Caenorhabditis elegans C52B9.4 GOST seven transmembrane domain-containing protein

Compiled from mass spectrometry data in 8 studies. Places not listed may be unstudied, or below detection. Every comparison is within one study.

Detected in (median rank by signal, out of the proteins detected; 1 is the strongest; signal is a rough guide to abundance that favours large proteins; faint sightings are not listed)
* young adult [no. 2300 of 5400 (1 study)]
* whole body [no. 2500 of 5100 (4 studies, 2200 to 3400)]
* whole organism [no. 2800 of 4800 (2 studies, 2500 to 3100)]
* whole animal [no. 3900 of 6000 (1 study)]

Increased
* daf-2(e1370) vs wild type, both at day 15 of adulthood — whole adult C. elegans worms — 2.8x (n=4)